Metabolites identified in maternal mouse liver at embryonic day 17.5 (saline-injected)

Livers were collected from pregnant mice at embryonic day 17.5 that received saline, serving as controls in a maternal immune activation experiment. Identifications come from matching fragment spectra to library spectra.

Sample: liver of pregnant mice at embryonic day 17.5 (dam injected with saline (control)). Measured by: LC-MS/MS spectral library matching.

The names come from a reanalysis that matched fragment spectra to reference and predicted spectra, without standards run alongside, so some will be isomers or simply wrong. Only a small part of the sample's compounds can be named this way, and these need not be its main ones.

N-Acetylphenylalanine
N6-Succinyladenosine
Riboflavin
Tyrosine

Riboflavin (vitamin B2) is matched here, consistent with the liver being the main storage site for this vitamin and its flavin cofactors. N-acetylphenylalanine, tyrosine and N6-succinyladenosine make up the rest of the short list.